# Caenorhabditis elegans eat-6 (Sodium/potassium-transporting ATPase subunit alpha)

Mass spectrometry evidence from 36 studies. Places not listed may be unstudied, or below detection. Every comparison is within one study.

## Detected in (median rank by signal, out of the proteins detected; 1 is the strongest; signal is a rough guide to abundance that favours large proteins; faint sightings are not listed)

  young adult — no. 54 of 3000 (4 studies, 14 to 110)
  dauer larva — no. 73 of 3100 (1 study)
  intestine — no. 69 of 2100 (1 study)
  whole animal — no. 110 of 4300 (5 studies, 73 to 410)
  larva — no. 100 of 3300 (1 study)
  L4 larva — no. 91 of 1700 (1 study)
  whole organism — no. 220 of 3800 (7 studies, 75 to 420)
  whole body — no. 170 of 1800 (9 studies, middle half 170 to 220)
  gonad — no. 230 of 2500 (1 study)
  whole body (Caenorhabditis elegans with Salmonella enterica) — no. 89 of 320 (1 study)
  adult worm — no. 250 of 2100 (1 study)
  germline — no. 180 of 720 (1 study)
  whole worm — no. 320 of 1400 (1 study)
  embryo — no. 920 of 1900 (1 study)

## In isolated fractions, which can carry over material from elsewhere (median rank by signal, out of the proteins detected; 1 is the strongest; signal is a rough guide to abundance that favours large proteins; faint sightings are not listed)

  whole-animal lysate, insoluble fraction — no. 26 of 2700 (1 study)
  whole animal, insoluble fraction — no. 34 of 3900 (1 study)
  whole animal, polysomes — no. 100 of 2900 (1 study)
  whole-animal lysate, soluble fraction — no. 240 of 4000 (1 study)
  larva, soluble fraction — no. 110 of 790 (1 study)

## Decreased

  soluble fraction of lysate from non-synchronized hsp-17 deletion Caenorhabditis elegans heated at 37 °C; added Sip1 vs no added chaperone: 1.8× (n=4)
  insoluble fraction of lysate from non-synchronized hsp-17 deletion Caenorhabditis elegans heated at 37 °C; added Sip1 vs no added chaperone: 1.7× (n=4)

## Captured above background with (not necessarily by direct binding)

  TurboID proximity-labelling pull-downs from adult Caenorhabditis elegans; TurboID::NPP-14 pull-down vs TurboID::PIE-1 3'UTR control: 2.1× (n=3)
  streptavidin pull-downs from whole-worm lysates of Caenorhabditis elegans; SUTU-7::TurboID pull-down vs rab-3 promoter TurboID control pull-down: 5.9× (n=3)

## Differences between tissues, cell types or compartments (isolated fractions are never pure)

  Caenorhabditis elegans; gonad vs intestine, single-worm tissue: 5.1× lower (n=6)
  Caenorhabditis elegans; gonad vs intestine, tissue pooled from five worms: 6.2× lower (n=4)
  Caenorhabditis elegans; gonad vs intestine: 5.9× lower (n=3)